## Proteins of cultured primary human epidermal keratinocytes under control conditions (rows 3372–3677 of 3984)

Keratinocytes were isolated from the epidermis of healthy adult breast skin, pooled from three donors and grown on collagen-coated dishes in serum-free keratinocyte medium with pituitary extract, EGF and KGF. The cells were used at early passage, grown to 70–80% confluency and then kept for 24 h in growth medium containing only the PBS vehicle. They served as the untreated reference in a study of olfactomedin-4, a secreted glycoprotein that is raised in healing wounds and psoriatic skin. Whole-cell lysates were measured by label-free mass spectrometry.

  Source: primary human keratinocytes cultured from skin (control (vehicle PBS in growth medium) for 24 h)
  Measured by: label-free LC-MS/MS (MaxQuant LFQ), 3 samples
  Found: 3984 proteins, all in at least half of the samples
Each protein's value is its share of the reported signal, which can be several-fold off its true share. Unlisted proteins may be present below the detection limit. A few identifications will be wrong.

rank	gene	protein_name	abundance (ppm)	found_in
3372	GNE	Bifunctional UDP-N-acetylglucosamine 2-epimerase/N-acetylmannosamine kinase	20	3/3
3373	USP48	Ubiquitin carboxyl-terminal hydrolase 48	20	3/3
3374	CNOT10	CCR4-NOT transcription complex subunit 10	20	3/3
3375	CDK7	Cyclin-dependent kinase 7	20	3/3
3376	PLOD2	Procollagen-lysine,2-oxoglutarate 5-dioxygenase 2	20	3/3
3377	RXRB/RXRA/RXRG	Retinoic acid receptor RXR-beta	20	3/3
3378	ALG11	GDP-Man:Man(3)GlcNAc(2)-PP-Dol alpha-1,2-mannosyltransferase	20	3/3
3379	NECTIN2	Nectin-2	20	3/3
3380	NEMF	Ribosome quality control complex subunit NEMF	20	3/3
3381	YTHDF1	YTH domain-containing family protein 1	20	3/3
3382	PRPF3	U4/U6 small nuclear ribonucleoprotein Prp3	20	3/3
3383	C14orf119	Uncharacterized protein C14orf119	20	3/3
3384	GLUL	Glutamine synthetase	20	3/3
3385	MRC2	C-type mannose receptor 2	20	3/3
3386	GEMIN6	Gem-associated protein 6	20	3/3
3387	AAR2	Protein AAR2 homolog	20	3/3
3388	GTF2E1	General transcription factor IIE subunit 1	20	3/3
3389	AAMP	Angio-associated migratory cell protein	20	3/3
3390	AP3M2	AP-3 complex subunit mu-2	20	3/3
3391	PDS5B	Sister chromatid cohesion protein PDS5 homolog B	20	3/3
3392	MIA3	Transport and Golgi organization protein 1 homolog	20	3/3
3393	TRMT1L	tRNA (guanine(27)-N(2))-dimethyltransferase	20	3/3
3394	PPP4R2	Serine/threonine-protein phosphatase 4 regulatory subunit 2	20	3/3
3395	FASTKD2	FAST kinase domain-containing protein 2, mitochondrial	20	3/3
3396	TIMM17B	Mitochondrial import inner membrane translocase subunit Tim17-B	20	3/3
3397	CPSF2	Cleavage and polyadenylation specificity factor subunit 2	20	3/3
3398	JAG1	Protein jagged-1	20	3/3
3399	TRAPPC6B	Trafficking protein particle complex subunit 6B	20	3/3
3400	DPF2	Zinc finger protein ubi-d4	20	3/3
3401	NELFCD	Negative elongation factor C/D	20	3/3
3402	CDC42EP1	Cdc42 effector protein 1	20	3/3
3403	ZNF622	Cytoplasmic 60S subunit biogenesis factor ZNF622	20	3/3
3404	LSR	Lipolysis-stimulated lipoprotein receptor	20	3/3
3405	OTULIN	Ubiquitin thioesterase otulin	20	3/3
3406	ERI3	ERI1 exoribonuclease 3	20	2/3
3407	RUSF1	RUS family member 1	19	3/3
3408	SNX27	Sorting nexin-27	19	3/3
3409	AGO2/AGO1/AGO3	Protein argonaute-2	19	3/3
3410	RBM42	RNA-binding protein 42	19	3/3
3411	RMND1	Required for meiotic nuclear division protein 1 homolog	19	3/3
3412	ANAPC5	Anaphase-promoting complex subunit 5	19	3/3
3413	SLC35E1	Solute carrier family 35 member E1	19	2/3
3414	FAS	Tumor necrosis factor receptor superfamily member 6	19	3/3
3415	MTIF2	Translation initiation factor IF-2, mitochondrial	19	3/3
3416	MALT1	Mucosa-associated lymphoid tissue lymphoma translocation protein 1	19	3/3
3417	ALOX15B	Polyunsaturated fatty acid lipoxygenase ALOX15B	19	3/3
3418	TYMP	Thymidine phosphorylase	19	3/3
3419	SMYD2	N-lysine methyltransferase SMYD2	19	3/3
3420	KIF2A	Kinesin-like protein KIF2A	19	3/3
3421	SLC9A6	Sodium/hydrogen exchanger 6	19	3/3
3422	BNIP2/ATCAY	BCL2/adenovirus E1B 19 kDa protein-interacting protein 2	19	3/3
3423	MTSS1	Protein MTSS 1	19	3/3
3424	CXorf38	Uncharacterized protein CXorf38	19	3/3
3425	FAM83B	Protein FAM83B	19	3/3
3426	SAP18	Histone deacetylase complex subunit SAP18	19	3/3
3427	FYCO1	FYVE and coiled-coil domain-containing protein 1	19	3/3
3428	PDRG1	p53 and DNA damage-regulated protein 1	19	3/3
3429	DMAC2	Distal membrane-arm assembly complex protein 2	19	3/3
3430	STK11IP	Serine/threonine-protein kinase 11-interacting protein	19	3/3
3431	NDC1	Nucleoporin NDC1	19	3/3
3432	PIK3R4	Phosphoinositide 3-kinase regulatory subunit 4	19	3/3
3433	GSTCD	Glutathione S-transferase C-terminal domain-containing protein	19	3/3
3434	SLC25A20	Mitochondrial carnitine/acylcarnitine carrier protein	19	3/3
3435	TRIM21	E3 ubiquitin-protein ligase TRIM21	19	3/3
3436	VPS39	Vam6/Vps39-like protein	19	3/3
3437	WRNIP1	ATPase WRNIP1	19	3/3
3438	KRT16	Keratin, type I cytoskeletal 16	19	3/3
3439	ATG16L1	Autophagy-related protein 16-1	19	3/3
3440	CPT1A	Carnitine O-palmitoyltransferase 1, liver isoform	19	3/3
3441	GNL3	Guanine nucleotide-binding protein-like 3	19	3/3
3442	CAMK2G	Calcium/calmodulin-dependent protein kinase type II subunit gamma	19	3/3
3443	SIAE	Sialate O-acetylesterase	19	3/3
3444	NUP88	Nuclear pore complex protein Nup88	19	3/3
3445	ASH2L	Set1/Ash2 histone methyltransferase complex subunit ASH2	19	3/3
3446	MRPS22	Small ribosomal subunit protein mS22	19	3/3
3447	RINT1	RAD50-interacting protein 1	19	3/3
3448	RPAP1	RNA polymerase II-associated protein 1	19	3/3
3449	WDR82	WD repeat-containing protein 82	19	3/3
3450	RSL1D1	Ribosomal L1 domain-containing protein 1	19	3/3
3451	RDH10	Retinol dehydrogenase 10	19	3/3
3452	ASCC1	Activating signal cointegrator 1 complex subunit 1	19	3/3
3453	SETD7	Histone-lysine N-methyltransferase SETD7	19	3/3
3454	BPHL	Serine hydrolase BPHL	19	3/3
3455	PSMB9	Proteasome subunit beta type-9	19	3/3
3456	SRSF9	Serine/arginine-rich splicing factor 9	19	3/3
3457	BLOC1S2	Biogenesis of lysosome-related organelles complex 1 subunit 2	19	2/3
3458	CHD1L	Chromodomain-helicase-DNA-binding protein 1-like	19	3/3
3459	VPS51	Vacuolar protein sorting-associated protein 51 homolog	19	3/3
3460	LPIN1	Phosphatidate phosphatase LPIN1	19	3/3
3461	NAA20	N-alpha-acetyltransferase 20	19	3/3
3462	DAB2	Disabled homolog 2	19	3/3
3463	SOS2/SOS1	Son of sevenless homolog 2	18	3/3
3464	PRPF4	U4/U6 small nuclear ribonucleoprotein Prp4	18	3/3
3465	THG1L	Probable tRNA(His) guanylyltransferase	18	3/3
3466	TMED8	Protein TMED8	18	2/3
3467	LARP4	La-related protein 4	18	3/3
3468	WNK1	Serine/threonine-protein kinase WNK1	18	2/3
3469	GSTZ1	Maleylacetoacetate isomerase	18	3/3
3470	EPHX1	Epoxide hydrolase 1	18	3/3
3471	GALT	Galactose-1-phosphate uridylyltransferase	18	3/3
3472	MSTO1	Protein misato homolog 1	18	3/3
3473	PFKFB2	6-phosphofructo-2-kinase/fructose-2,6-bisphosphatase 2	18	3/3
3474	STX17	Syntaxin-17	18	3/3
3475	DHX36	ATP-dependent DNA/RNA helicase DHX36	18	3/3
3476	MRPS18A	Large ribosomal subunit protein mL66	18	3/3
3477	MFN1	Mitofusin-1	18	3/3
3478	PIR	Pirin	18	3/3
3479	ALS2CL	ALS2 C-terminal-like protein	18	3/3
3480	ATG101	Autophagy-related protein 101	18	3/3
3481	BTAF1	TATA-binding protein-associated factor 172	18	3/3
3482	CD81	CD81 antigen	18	3/3
3483	UQCC1	Ubiquinol-cytochrome c reductase complex assembly factor 1	18	3/3
3484	INTS10	Integrator complex subunit 10	18	3/3
3485	DAPP1	Dual adapter for phosphotyrosine and 3-phosphotyrosine and 3-phosphoinositide	18	3/3
3486	LARP4B	La-related protein 4B	18	3/3
3487	UEVLD	Ubiquitin-conjugating enzyme E2 variant 3	18	2/3
3488	DEF6	Differentially expressed in FDCP 6 homolog	18	2/3
3489	MRPS6	Small ribosomal subunit protein bS6m	18	3/3
3490	GHITM	Growth hormone-inducible transmembrane protein	18	3/3
3491	ORC4	Origin recognition complex subunit 4	18	3/3
3492	POLD1	DNA polymerase delta catalytic subunit	18	3/3
3493	SRSF4	Serine/arginine-rich splicing factor 4	18	3/3
3494	CIAO2A	Cytosolic iron-sulfur assembly component 2A	18	3/3
3495	GAR1	H/ACA ribonucleoprotein complex subunit 1	18	3/3
3496	STRIP2	Striatin-interacting protein 2	18	2/3
3497	MCL1	Induced myeloid leukemia cell differentiation protein Mcl-1	18	3/3
3498	PDPK1/PDPK2P	3-phosphoinositide-dependent protein kinase 1	18	3/3
3499	PAF1	RNA polymerase II-associated factor 1 homolog	18	3/3
3500	LIPG	Endothelial lipase	18	3/3
3501	NHEJ1	Non-homologous end-joining factor 1	18	3/3
3502	OCRL	Inositol polyphosphate 5-phosphatase OCRL	18	3/3
3503	AKAP13	A-kinase anchor protein 13	18	3/3
3504	CDC42SE2	CDC42 small effector protein 2	18	3/3
3505	CTNNAL1	Alpha-catulin	18	3/3
3506	YES1	Tyrosine-protein kinase Yes	18	3/3
3507	RAB13	Ras-related protein Rab-13	18	3/3
3508	SH2D5	SH2 domain-containing protein 5	18	3/3
3509	BUD31	Protein BUD31 homolog	18	3/3
3510	CCDC127	Coiled-coil domain-containing protein 127	17	3/3
3511	PRPF38A	Pre-mRNA-splicing factor 38A	17	3/3
3512	TAOK1	Serine/threonine-protein kinase TAO1	17	3/3
3513	LAMC1	Laminin subunit gamma-1	17	3/3
3514	RPP40	Ribonuclease P protein subunit p40	17	3/3
3515	BLMH	Bleomycin hydrolase	17	3/3
3516	TK2	Thymidine kinase 2, mitochondrial	17	3/3
3517	USP8	Ubiquitin carboxyl-terminal hydrolase 8	17	3/3
3518	MFSD10	Major facilitator superfamily domain-containing protein 10	17	3/3
3519	GOLGA3	Golgin subfamily A member 3	17	3/3
3520	CCNK	Cyclin-K	17	3/3
3521	GNAQ	Guanine nucleotide-binding protein G(q) subunit alpha	17	3/3
3522	UBR5	E3 ubiquitin-protein ligase UBR5	17	3/3
3523	GDAP1	Ganglioside-induced differentiation-associated protein 1	17	3/3
3524	DPM3	Dolichol-phosphate mannosyltransferase subunit 3	17	3/3
3525	KATNA1	Katanin p60 ATPase-containing subunit A1	17	3/3
3526	INTS9	Integrator complex subunit 9	17	3/3
3527	CES2	Cocaine esterase	17	3/3
3528	POFUT2	GDP-fucose protein O-fucosyltransferase 2	17	3/3
3529	INIP	SOSS complex subunit C	17	3/3
3530	QRSL1	Glutamyl-tRNA(Gln) amidotransferase subunit A, mitochondrial	17	3/3
3531	RPRD1A	Regulation of nuclear pre-mRNA domain-containing protein 1A	17	3/3
3532	MRTO4	mRNA turnover protein 4 homolog	17	3/3
3533	TANC1	Protein TANC1	17	3/3
3534	EXOSC8	Exosome complex component RRP43	17	3/3
3535	LCMT1	Leucine carboxyl methyltransferase 1	17	3/3
3536	KIDINS220	Kinase D-interacting substrate of 220 kDa	17	3/3
3537	ARFGEF2	Brefeldin A-inhibited guanine nucleotide-exchange protein 2	17	3/3
3538	DNMT1	DNA (cytosine-5)-methyltransferase 1	17	3/3
3539	UNC119B	Protein unc-119 homolog B	17	2/3
3540	GLT8D1	Glycosyltransferase 8 domain-containing protein 1	17	3/3
3541	CHM	Rab proteins geranylgeranyltransferase component A 1	17	3/3
3542	AVL9	Late secretory pathway protein AVL9 homolog	17	3/3
3543	UTP14A	U3 small nucleolar RNA-associated protein 14 homolog A	17	3/3
3544	RFT1	Man(5)GlcNAc(2)-PP-dolichol translocation protein RFT1	17	3/3
3545	ZCCHC8	Zinc finger CCHC domain-containing protein 8	17	2/3
3546	VCPIP1	Deubiquitinating protein VCPIP1	17	3/3
3547	MON1B	Vacuolar fusion protein MON1 homolog B	17	3/3
3548	GAA	Lysosomal alpha-glucosidase	17	3/3
3549	CANT1	Soluble calcium-activated nucleotidase 1	17	2/3
3550	DTX3L	E3 ubiquitin-protein ligase DTX3L	17	3/3
3551	GTF3C4	General transcription factor 3C polypeptide 4	17	3/3
3552	INTS11	Integrator complex subunit 11	17	3/3
3553	CDK5	Cyclin-dependent kinase 5	17	3/3
3554	VAMP4	Vesicle-associated membrane protein 4	17	3/3
3555	RIOK3	Serine/threonine-protein kinase RIO3	17	3/3
3556	GSTT1	Glutathione S-transferase theta-1	17	2/3
3557	CRLF3	Cytokine receptor-like factor 3	17	2/3
3558	SULT2B1	Sulfotransferase 2B1	16	3/3
3559	TRADD	Tumor necrosis factor receptor type 1-associated DEATH domain protein	16	3/3
3560	FBXO7	F-box only protein 7	16	3/3
3561	LIG3	DNA ligase 3	16	3/3
3562	RASAL2	Ras GTPase-activating protein nGAP	16	3/3
3563	KRT7	Keratin, type II cytoskeletal 7	16	3/3
3564	AP4B1	AP-4 complex subunit beta-1	16	3/3
3565	NEK9	Serine/threonine-protein kinase Nek9	16	3/3
3566	NOL9	Polynucleotide 5'-hydroxyl-kinase NOL9	16	3/3
3567	ABRAXAS2	BRISC complex subunit Abraxas 2	16	3/3
3568	TRIM33	E3 ubiquitin-protein ligase TRIM33	16	3/3
3569	NUDT16/NUDT16L1	U8 snoRNA-decapping enzyme	16	3/3
3570	TEX2	Testis-expressed protein 2	16	3/3
3571	HDHD2	Haloacid dehalogenase-like hydrolase domain-containing protein 2	16	3/3
3572	MGME1	Mitochondrial genome maintenance exonuclease 1	16	3/3
3573	PCYOX1L	Prenylcysteine oxidase 1-like	16	3/3
3574	KIF1B	Kinesin-like protein KIF1B	16	3/3
3575	PREPL	Prolyl endopeptidase-like	16	3/3
3576	FIP1L1	Pre-mRNA 3'-end-processing factor FIP1	16	3/3
3577	MOCS2	Molybdopterin synthase catalytic subunit	16	3/3
3578	PLCD1	1-phosphatidylinositol 4,5-bisphosphate phosphodiesterase delta-1	16	3/3
3579	MCUR1	Mitochondrial calcium uniporter regulator 1	16	3/3
3580	FHIP1A	FHF complex subunit HOOK-interacting protein 1A	16	3/3
3581	DHRSX	Polyprenol dehydrogenase	16	3/3
3582	ABR	Active breakpoint cluster region-related protein	16	3/3
3583	C2CD2	C2 domain-containing protein 2	16	3/3
3584	NACC1	Nucleus accumbens-associated protein 1	16	3/3
3585	SMARCC2	SWI/SNF complex subunit SMARCC2	16	3/3
3586	CC2D1A	Coiled-coil and C2 domain-containing protein 1A	16	3/3
3587	CNOT7	CCR4-NOT transcription complex subunit 7	16	3/3
3588	WDFY2	WD repeat and FYVE domain-containing protein 2	16	3/3
3589	CCNH	Cyclin-H	16	3/3
3590	TIMM21	Mitochondrial import inner membrane translocase subunit Tim21	16	3/3
3591	TARS2	Threonine--tRNA ligase, mitochondrial	16	3/3
3592	ST14	Suppressor of tumorigenicity 14 protein	16	2/3
3593	TMEM63B	Mechanosensitive cation channel TMEM63B	16	3/3
3594	RBM10	RNA-binding protein 10	16	3/3
3595	ADA	Adenosine deaminase	16	3/3
3596	PRP4K	Serine/threonine-protein kinase PRP4 homolog	16	3/3
3597	NOB1	RNA-binding protein NOB1	16	3/3
3598	POLR3A	DNA-directed RNA polymerase III subunit RPC1	16	3/3
3599	GABPA	GA-binding protein alpha chain	16	3/3
3600	SUPT16H	FACT complex subunit SPT16	16	3/3
3601	ECD	Protein ecdysoneless homolog	16	3/3
3602	TCP11L1	T-complex protein 11-like protein 1	16	3/3
3603	USP47	Ubiquitin carboxyl-terminal hydrolase 47	15	3/3
3604	MGMT	Methylated-DNA--protein-cysteine methyltransferase	15	3/3
3605	TLE3	Transducin-like enhancer protein 3	15	3/3
3606	PPP6R2	Serine/threonine-protein phosphatase 6 regulatory subunit 2	15	3/3
3607	PDZD8	PDZ domain-containing protein 8	15	3/3
3608	BOD1/BOD1L1	Biorientation of chromosomes in cell division protein 1	15	2/3
3609	WASH6P/WASH3P/WASH2P/…	WAS protein family homolog 6	15	3/3
3610	MSRB3	Methionine-R-sulfoxide reductase B3	15	3/3
3611	DDX47	Probable ATP-dependent RNA helicase DDX47	15	3/3
3612	MMP1	Interstitial collagenase	15	3/3
3613	SH3BP4	SH3 domain-binding protein 4	15	3/3
3614	ANO1	Anoctamin-1	15	3/3
3615	PHLDA2	Pleckstrin homology-like domain family A member 2	15	3/3
3616	ACBD5	Acyl-CoA-binding domain-containing protein 5	15	3/3
3617	HAX1	HCLS1-associated protein X-1	15	3/3
3618	SAMD8	Sphingomyelin synthase-related protein 1	15	3/3
3619	EPS8L1	Epidermal growth factor receptor kinase substrate 8-like protein 1	15	3/3
3620	WDR45B	WD repeat domain phosphoinositide-interacting protein 3	15	3/3
3621	ARHGAP5	Rho GTPase-activating protein 5	15	3/3
3622	KTI12	Protein KTI12 homolog	15	3/3
3623	TNFAIP8	Tumor necrosis factor alpha-induced protein 8	15	3/3
3624	HLCS	Biotin--protein ligase	15	3/3
3625	GPAT3	Glycerol-3-phosphate acyltransferase 3	15	3/3
3626	KIZ	Centrosomal protein kizuna	15	3/3
3627	ABHD16A	Phosphatidylserine lipase ABHD16A	15	3/3
3628	AKAP1	A-kinase anchor protein 1, mitochondrial	15	3/3
3629	WAPL	Wings apart-like protein homolog	15	3/3
3630	FLOT1	Flotillin-1	15	3/3
3631	CWH43	PGAP2-interacting protein	15	3/3
3632	OXSM	3-oxoacyl-[acyl-carrier-protein] synthase, mitochondrial	15	3/3
3633	ARMH3	Armadillo-like helical domain-containing protein 3	15	3/3
3634	MCAM	Cell surface glycoprotein MUC18	15	3/3
3635	RPUSD2	Pseudouridylate synthase RPUSD2	15	3/3
3636	PTPN6	Tyrosine-protein phosphatase non-receptor type 6	15	3/3
3637	MPHOSPH6	M-phase phosphoprotein 6	15	2/3
3638	CMTR1	Cap-specific mRNA (nucleoside-2'-O-)-methyltransferase 1	15	3/3
3639	SAGE1	Sarcoma antigen 1	15	3/3
3640	VSNL1	Visinin-like protein 1	15	3/3
3641	TRAPPC4	Trafficking protein particle complex subunit 4	15	3/3
3642	NBEAL2	Neurobeachin-like protein 2	15	3/3
3643	COMTD1	Catechol O-methyltransferase domain-containing protein 1	15	3/3
3644	MAST4	Microtubule-associated serine/threonine-protein kinase 4	15	2/3
3645	TNFRSF6B	Tumor necrosis factor receptor superfamily member 6B	15	3/3
3646	UTP25	U3 small nucleolar RNA-associated protein 25 homolog	15	3/3
3647	PDCL	Phosducin-like protein	15	3/3
3648	NOL10	Nucleolar protein 10	15	3/3
3649	ARMC9	LisH domain-containing protein ARMC9	15	3/3
3650	EMC10	ER membrane protein complex subunit 10	15	3/3
3651	DDX21/DDX50	Nucleolar RNA helicase 2	15	3/3
3652	ANLN	Anillin	14	3/3
3653	DNAJB6	DnaJ homolog subfamily B member 6	14	3/3
3654	ERCC1	DNA excision repair protein ERCC-1	14	3/3
3655	WDR81	WD repeat-containing protein 81	14	3/3
3656	GDAP2	Ganglioside-induced differentiation-associated protein 2	14	3/3
3657	IRF2BPL	Probable E3 ubiquitin-protein ligase IRF2BPL	14	3/3
3658	MPDU1	Mannose-P-dolichol utilization defect 1 protein	14	3/3
3659	ACAA2	3-ketoacyl-CoA thiolase, mitochondrial	14	3/3
3660	SERPINB7	Serpin B7	14	3/3
3661	ADAM17	Disintegrin and metalloproteinase domain-containing protein 17	14	3/3
3662	ZC3H7B	Zinc finger CCCH domain-containing protein 7B	14	3/3
3663	PUM3	Pumilio homolog 3	14	3/3
3664	UBE2J1	Ubiquitin-conjugating enzyme E2 J1	14	3/3
3665	VLDLR	Very low-density lipoprotein receptor	14	3/3
3666	ANKHD1	Ankyrin repeat and KH domain-containing protein 1	14	3/3
3667	NISCH	Nischarin	14	3/3
3668	IFT27	Intraflagellar transport protein 27 homolog	14	3/3
3669	GTF3C1	General transcription factor 3C polypeptide 1	14	3/3
3670	TRA2A	Transformer-2 protein homolog alpha	14	2/3
3671	TTI1	TELO2-interacting protein 1 homolog	14	3/3
3672	EIF4G3	Eukaryotic translation initiation factor 4 gamma 3	14	3/3
3673	COMMD7	COMM domain-containing protein 7	14	3/3
3674	RHOT1	Mitochondrial Rho GTPase 1	14	3/3
3675	FHOD1	FH1/FH2 domain-containing protein 1	14	3/3
3676	CC2D1B	Coiled-coil and C2 domain-containing protein 1B	14	3/3
3677	FAM83H	Protein FAM83H	14	3/3